## Proteome of human KG-1 acute myeloid leukemia cells [1-354 of 6030]

KG-1 is a human myeloblastic cell line established from a patient whose erythroleukemia progressed to acute myeloid leukemia. It is often used as a model of immature, CD34-positive leukemic blasts. Whole-cell lysates were analysed by label-free mass spectrometry as part of a panel of leukemia lines.

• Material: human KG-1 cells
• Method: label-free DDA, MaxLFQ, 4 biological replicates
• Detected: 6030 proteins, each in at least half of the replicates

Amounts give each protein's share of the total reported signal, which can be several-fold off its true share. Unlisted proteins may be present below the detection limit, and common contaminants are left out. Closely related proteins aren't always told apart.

• HSP90AB1 — 1.6%
• ACTG1 — 1.3%
• EEF1A1/EEF1A1P5 — 1.1%
• GAPDH — 0.97%
• H2BC4/H2BC12/H2BC12L/… — 0.84%
• HSPD1 — 0.83%
• H2AC18/H2AC20 — 0.83%
• HSPA8 — 0.78%
• ENO1 — 0.77%
• TUBA1B — 0.75%
• TUBB — 0.73%
• PRKDC — 0.72%
• EEF2 — 0.72%
• NCL — 0.6%
• PKM — 0.6%
• ALDOA — 0.53%
• NPM1 — 0.52%
• HNRNPA2B1 — 0.5%
• LCP1 — 0.48%
• PGK1 — 0.48%
• MYH9 — 0.46%
• FASN — 0.45%
• CALR — 0.45%
• HSPA5 — 0.43%
• HNRNPU — 0.36%
• PRDX1 — 0.36%
• HSP90AA1 — 0.36%
• LDHA — 0.36%
• H4C1 — 0.36%
• PPIA — 0.33%
• CFL1 — 0.33%
• H1-2 — 0.32%
• HNRNPK — 0.32%
• VIM — 0.32%
• MSN — 0.3%
• PDIA3 — 0.3%
• FLNA — 0.29%
• MDH2 — 0.29%
• PARP1 — 0.27%
• MTHFD1 — 0.27%
• TPI1 — 0.27%
• CLTC — 0.25%
• HNRNPM — 0.25%
• EEF1G — 0.25%
• TKT — 0.25%
• TLN1 — 0.25%
• HSPA9 — 0.25%
• TPM3 — 0.24%
• FABP5 — 0.24%
• SLC25A6 — 0.24%
• HSP90B1 — 0.24%
• CANX — 0.23%
• LRPPRC — 0.23%
• DHX9 — 0.23%
• MCM3 — 0.23%
• CCT8 — 0.23%
• CORO1A — 0.23%
• YWHAZ — 0.22%
• MCM6 — 0.22%
• H1-5 — 0.22%
• RPL3 — 0.21%
• STIP1 — 0.21%
• NME2 — 0.21%
• ATP5F1B — 0.2%
• CCT2 — 0.2%
• CCT3 — 0.2%
• FKBP4 — 0.2%
• DYNC1H1 — 0.2%
• HNRNPC — 0.19%
• ATP5F1A — 0.19%
• HSPA1A — 0.19%
• GPI — 0.19%
• HNRNPL — 0.19%
• UBA1 — 0.19%
• VCP — 0.19%
• DDX5 — 0.18%
• RPS3A — 0.18%
• RPN1 — 0.18%
• RPL4 — 0.18%
• RPS4X — 0.18%
• HNRNPA1 — 0.18%
• RPS27A — 0.18%
• H3C15 — 0.18%
• XRCC6 — 0.18%
• XRCC5 — 0.18%
• P4HB — 0.18%
• TCP1 — 0.18%
• MCM7 — 0.18%
• MCM4 — 0.17%
• EIF4A1 — 0.17%
• CCT4 — 0.17%
• FSCN1 — 0.17%
• LGALS1 — 0.17%
• EEF1D — 0.17%
• ACTN4 — 0.17%
• TRIM28 — 0.17%
• SERBP1 — 0.17%
• TAGLN2 — 0.17%
• IMPDH2 — 0.17%
• HNRNPA3 — 0.17%
• KPNB1 — 0.17%
• HNRNPH1 — 0.17%
• CCT5 — 0.16%
• RPS3 — 0.16%
• CCT6A — 0.16%
• RPL6 — 0.16%
• PTBP1 — 0.16%
• SFPQ — 0.16%
• PRDX6 — 0.16%
• EPRS1 — 0.16%
• YWHAE — 0.15%
• PABPC1 — 0.15%
• RACK1 — 0.15%
• MCM5 — 0.15%
• CLIC1 — 0.15%
• RAN — 0.15%
• CCT7 — 0.15%
• GANAB — 0.15%
• RPS2 — 0.15%
• DDX21 — 0.15%
• PGD — 0.14%
• TUFM — 0.14%
• HNRNPR — 0.14%
• LDHB — 0.14%
• DDX39B — 0.14%
• PCBP1 — 0.14%
• RPL7 — 0.14%
• CSE1L — 0.14%
• MCM2 — 0.14%
• PPA1 — 0.14%
• RPL7A — 0.14%
• PARK7 — 0.14%
• MOB4 — 0.13%
• RPL8 — 0.13%
• PFN1 — 0.13%
• RPLP2 — 0.13%
• H2AC11/H2AC14/H2AC12/… — 0.13%
• PRDX2 — 0.13%
• SOD1 — 0.13%
• PHB1 — 0.13%
• CALM1 — 0.13%
• RPLP0/RPLP0P6 — 0.13%
• IPO5 — 0.13%
• PGAM1 — 0.13%
• TALDO1 — 0.13%
• SND1 — 0.12%
• LMNB1 — 0.12%
• ACLY — 0.12%
• HSPH1 — 0.12%
• RPL15 — 0.12%
• RPS5 — 0.12%
• STMN1 — 0.12%
• PDIA6 — 0.12%
• AARS1 — 0.12%
• SET — 0.12%
• RBBP4 — 0.12%
• ATIC — 0.12%
• ANXA1 — 0.12%
• ILF3 — 0.12%
• YWHAG — 0.12%
• EIF3A — 0.12%
• NONO — 0.12%
• IQGAP1 — 0.12%
• RPL12 — 0.12%
• NASP — 0.12%
• GDI2 — 0.12%
• DARS1 — 0.12%
• EEF1B2 — 0.11%
• EIF5A/EIF5AL1 — 0.11%
• PTMA — 0.11%
• RPSA — 0.11%
• HMGB1/HMGB1P1 — 0.11%
• RPL10A — 0.11%
• PCNA — 0.11%
• RPS19 — 0.11%
• VDAC3 — 0.11%
• IQGAP2 — 0.11%
• RPL17 — 0.11%
• VARS1 — 0.11%
• MATR3 — 0.11%
• RPL5 — 0.11%
• PEBP1 — 0.11%
• RPL11 — 0.11%
• RPS9 — 0.11%
• NAP1L1 — 0.11%
• DUT — 0.11%
• HSPE1 — 0.11%
• STAT1 — 0.1%
• TXN — 0.1%
• SYNCRIP — 0.1%
• KHSRP — 0.1%
• TPT1 — 0.1%
• TPR — 0.1%
• IMMT — 0.1%
• TMSB4X — 0.1%
• CAD — 0.099%
• GSTP1 — 0.099%
• SF3B1 — 0.099%
• ETFA — 0.098%
• SNRNP200 — 0.097%
• SSB — 0.097%
• ANP32A — 0.096%
• PSME1 — 0.096%
• PPP2R1A — 0.095%
• DDX1 — 0.094%
• GCN1 — 0.094%
• EIF4G1 — 0.094%
• RPS12 — 0.094%
• MACROH2A1 — 0.093%
• PSMD2 — 0.093%
• PHB2 — 0.092%
• YBX1 — 0.091%
• PRDX3 — 0.091%
• VDAC2 — 0.09%
• ACTR3 — 0.09%
• GART — 0.09%
• HNRNPD — 0.089%
• RPS10-NUDT3 — 0.089%
• SPTAN1 — 0.088%
• CAPZB — 0.088%
• KPNA2 — 0.088%
• AHCY — 0.088%
• RPS6 — 0.088%
• GTF2I — 0.087%
• VCL — 0.087%
• ARHGDIB — 0.086%
• TXNDC5 — 0.085%
• TUBB4B — 0.085%
• S100A4 — 0.085%
• RPL18 — 0.084%
• APEX1 — 0.084%
• HADHA — 0.084%
• CACYBP — 0.084%
• RPS8 — 0.084%
• PA2G4 — 0.083%
• PRPF8 — 0.083%
• RPS11 — 0.082%
• RPS18 — 0.082%
• PRKCSH — 0.082%
• PTPN6 — 0.082%
• RPL13 — 0.081%
• HMGA1 — 0.081%
• AK2 — 0.081%
• NUDC — 0.08%
• ACTC1/ACTA1 — 0.08%
• TPM4 — 0.08%
• XPO1 — 0.079%
• RPS20 — 0.079%
• RPS7 — 0.079%
• PLEC — 0.079%
• MKI67 — 0.078%
• TFRC — 0.078%
• RPS13 — 0.077%
• SPTBN1 — 0.077%
• TRAP1 — 0.076%
• ACAT1 — 0.076%
• CAP1 — 0.076%
• YARS1 — 0.076%
• IARS1 — 0.076%
• HNRNPF — 0.076%
• ST13/ST13P5 — 0.075%
• DECR1 — 0.075%
• RBBP7 — 0.075%
• PAICS — 0.075%
• FH — 0.075%
• TOP2B — 0.074%
• DDX3X — 0.074%
• RBMX — 0.074%
• SF3B3 — 0.073%
• RPL27A — 0.073%
• VDAC1 — 0.073%
• DDX17 — 0.072%
• ARF1 — 0.072%
• MYO1G — 0.072%
• ALDH18A1 — 0.072%
• MTSS1 — 0.072%
• CAPG — 0.071%
• CHD4 — 0.071%
• H2AZ2/H2AZ1 — 0.071%
• RUVBL1 — 0.071%
• HSPA4 — 0.071%
• MTDH — 0.071%
• EIF3C/EIF3CL — 0.07%
• FBL — 0.07%
• HDGF — 0.07%
• RPL10 — 0.069%
• SRSF1 — 0.069%
• OLA1 — 0.069%
• LSP1 — 0.069%
• RPS25 — 0.069%
• RPL19 — 0.069%
• ATP1A1 — 0.068%
• PTPRC — 0.068%
• YWHAQ — 0.068%
• SUPT16H — 0.068%
• GMPS — 0.068%
• PPIB — 0.068%
• S100A11 — 0.068%
• RPL26 — 0.068%
• FUBP1 — 0.067%
• GOT2 — 0.067%
• RCC2 — 0.067%
• IFI16 — 0.067%
• EIF3B — 0.067%
• RPL24 — 0.067%
• KARS1 — 0.067%
• COPA — 0.067%
• TOP1 — 0.066%
• NUMA1 — 0.066%
• IDH2 — 0.066%
• RPL23A — 0.066%
• RANBP1 — 0.065%
• CAND1 — 0.065%
• IDH1 — 0.065%
• EFTUD2 — 0.064%
• DOCK2 — 0.064%
• HUWE1 — 0.064%
• RPN2 — 0.064%
• SRSF3 — 0.064%
• TARS1 — 0.064%
• SHMT2 — 0.064%
• CKB — 0.064%
• ARPC1B — 0.063%
• CNBP — 0.063%
• PLPBP — 0.063%
• SF3B2 — 0.063%
• HNRNPA0 — 0.063%
• MDH1 — 0.063%
• ACO2 — 0.062%
• YWHAB — 0.062%
• PDCD6IP — 0.062%
• PRPF19 — 0.062%
• PSMD1 — 0.062%
• HYOU1 — 0.061%
• MIF — 0.061%
• PPP1CA — 0.061%
• RSL1D1 — 0.061%
• GARS1 — 0.061%
• UQCRC2 — 0.061%
• THRAP3 — 0.061%
• TMPO — 0.061%
• RARS1 — 0.06%
• RAP1B/RAP1BL — 0.06%
• UBE2N — 0.06%
• FARSB — 0.059%
• RUVBL2 — 0.059%
• RPL13A — 0.059%
• RPS16 — 0.059%
• DNAJA1 — 0.059%
• PTGES3 — 0.059%
• NOP56 — 0.059%
• TCEA1 — 0.058%
• RANBP2 — 0.058%
• GSPT1 — 0.058%

The most abundant proteins are general housekeeping proteins, and myeloperoxidase is not among them. This fits the poorly differentiated state of the line. Vimentin, plastin-2 and fatty acid-binding protein 5 also rank high.